## ppiC-2 (Peptidyl-prolyl cis-trans isomerase C) in Pseudomonas putida

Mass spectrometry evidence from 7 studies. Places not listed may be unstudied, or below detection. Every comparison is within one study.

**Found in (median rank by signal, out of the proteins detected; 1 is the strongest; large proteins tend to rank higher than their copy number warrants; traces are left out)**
  cultured cells [no. 450 of 1800 (7 studies, 330 to 610)]

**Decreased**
  acetate vs glucose as carbon source [Pseudomonas putida KT2440 wild-type strain cultures]: 2.5× (n=3)
  glucose with acetate vs glucose alone [Pseudomonas putida KT2440 wild-type strain cultures]: 1.9× (n=3)
  acetate-evolved clone vs parental strain, both grown in 100 mM acetate [genome-reduced Pseudomonas putida KT2440 SEM1.4 cells grown on acetate minimal medium]: 4.7× (n=4)
  gacA E197K and fabB L77P double mutant vs parental strain, both grown in 100 mM acetate [genome-reduced Pseudomonas putida KT2440 SEM1.4 cells grown on acetate minimal medium]: 3.7× (n=4)